Title: Homo sapiens PCSK6, Proprotein convertase subtilisin/kexin type 6 [P29122]

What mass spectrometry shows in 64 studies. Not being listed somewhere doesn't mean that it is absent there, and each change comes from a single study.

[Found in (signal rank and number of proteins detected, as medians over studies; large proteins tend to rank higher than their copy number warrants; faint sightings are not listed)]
blood platelets; #440 of 2600 (4 studies, 150 to 1000)
lens capsule; #270 of 700 (2 studies, 180 to 360)
platelets; #860 of 3300 (6 studies, 400 to 1700)
liver spheroids; #1800 of 5900 (1 study)
iPSC-derived cardioids; #1900 of 4600 (1 study)
cerebral organoids; #3100 of 7800 (1 study)
peripheral blood mononuclear cells; #3000 of 6500 (2 studies, 1800 to 4100)
hepatocyte spheroids; #2400 of 3700 (1 study)
NCI-H929 cells; #3900 of 8500 (1 study)
carotid atherosclerotic plaque; #3000 of 4400 (1 study)
hepatocytes; #3300 of 5100 (1 study)
Flp-In T-REx 293 cells; #4200 of 8300 (1 study)
substantia nigra; #3500 of 5200 (1 study)
HEK293 cells; #4300 of 7900 (6 studies, 1200 to 6800)
SU.86.86 cells; #4600 of 7900 (1 study)
Huh7 cells (Homo sapiens with MERS coronavirus); #4500 of 6900 (1 study)
D283 Med cells; #5400 of 9600 (1 study)
JJN-3 cells; #5100 of 8400 (1 study)
Huh7 cells (Homo sapiens with SARS coronavirus); #4500 of 6500 (1 study)
Huh7 cells; #5200 of 8600 (4 studies, 4000 to 6200)
HEK293T cells; #4600 of 6800 (2 studies, 4400 to 4900)
HepG2 cells; #5300 of 8500 (3 studies, 4500 to 5800)
T-REx-293 cells; #6200 of 8900 (1 study)
colorectal tumor; #6700 of 10000 (1 study)

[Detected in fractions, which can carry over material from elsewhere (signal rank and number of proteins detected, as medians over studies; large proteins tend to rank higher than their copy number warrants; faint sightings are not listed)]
platelets, secretome; #250 of 1900 (1 study)
blood plasma, extracellular vesicles; #410 of 1800 (3 studies, 160 to 500)
LNCaP cells, extracellular vesicles; #650 of 3800 (1 study)
SUIT-2 cells, culture medium; #540 of 1900 (1 study)
HEK293T cells, REEP5-positive ER membrane vesicles; #890 of 3700 (1 study)
colorectal cancer organoids, culture medium; #1100 of 3700 (1 study)

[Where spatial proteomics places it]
endoplasmic reticulum lumen; HEK293 cells
endoplasmic reticulum; HEK293 cells

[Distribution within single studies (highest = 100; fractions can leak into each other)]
HCC1569 cells 100, HCC1187 cells 30, HCC1937 cells 29, MCF7 cells 27, down to SK-BR-3 cells 20
HCC2157 cells 100, HCC1937 cells 17, HCC1599 cells 17, MDA-MB-468 cells 15, down to BT-549 cells 12
NCI-H1437 cells culture medium 100
fractions of HEK293T cells: REEP5-positive ER membrane vesicles 100, microsomes 16, whole 6

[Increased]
human HCC827 lung adenocarcinoma cells | gefitinib-resistant HCC827/GR vs parental HCC827 | quantified only in GR resistant (n=3)
induced hepatocytes differentiated from human iPSCs in culture vs human induced pluripotent stem cells | induced hepatocytes vs iPSCs, both control | quantified only in iHep control (n=5)
human induced pluripotent stem cells differentiated into keratinocytes in culture | passage 0 vs day 17 of differentiation | quantified only in Passage 0 (n=5)
human naive pluripotent stem cells differentiated in 2D culture toward trophectoderm | 2% DMSO vs N2B27 medium without DMSO | 2.6x

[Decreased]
large extracellular vesicles isolated from blood plasma of healthy adults | 7 days storage vs immediate processing, citrate tube | quantified only in Citrate 0 d (n=3)
human HEK293 cells | BI03058451 (1 µM, 24 h) vs DMSO | 1.5x (n=3)
human HEK293 cells | cycloheximide (100 µg/ml, 24 h) vs DMSO | 1.5x (n=3)
human HEK293 cells | CC-885 (1 µM, 24 h) vs DMSO | 1.5x (n=3)
human HEK293 wild-type cells | hypoxia (1% O2, 1 week) vs normoxia (21% O2) | 1.7x (n=3)
human HEK cells with inducible His-tagged SPG7 | doxycycline-induced SPG7 E409Q vs uninduced (DMSO) | 1.9x (n=5)
3D spheroids of primary human hepatocytes | serum-free substitute vs fetal bovine serum at seeding, 2 weeks culture | 1.8x (n=4)
3D spheroids of primary human hepatocytes | serum-free substitute vs fetal bovine serum at seeding, 3 weeks culture | 1.6x (n=4)
human HepG2 hepatoma cells | acetaminophen vs DMSO vehicle | 1.6x (n=3)
human Huh7 hepatoma cells | MERS-CoV infection (24 h) vs mock | 1.5x (n=3)

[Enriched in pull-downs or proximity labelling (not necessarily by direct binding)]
anti-FLAG pull-downs from human 293FT cells | FLAG-SPSB1 pull-down vs empty vector pull-down | quantified only in SPSB1 bait (n=4)
co-immunoprecipitates from transfected human cells | IL-12alpha co-IP vs empty vector, both UV-irradiated | 8.4x (n=3)
streptavidin pull-downs of biotinylated proteins from human HEK293T cells transiently expressing APEX2 fusion proteins | GPER1-APEX2 proximity labelling vs APEX2-NES control | quantified only in GPER1-APEX2 (n=3)
streptavidin pull-downs of biotinylated proteins from human HEK293T cells transiently expressing APEX2 fusion proteins | GPER1-APEX2 with estradiol vs APEX2-NES control | quantified only in GPER1-APEX2 + E2 (n=3)

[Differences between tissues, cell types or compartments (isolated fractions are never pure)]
human HEK293T cells expressing cleavable epitope-tagged REEP5 | microsomes vs cell lysate | 2.4x higher (n=3)
Homo sapiens | hepatic stellate cells vs hepatocytes | 8.9x lower (n=3)
Homo sapiens | liver sinusoidal endothelial cells vs hepatocytes | quantified only in Hepatocytes (n=3)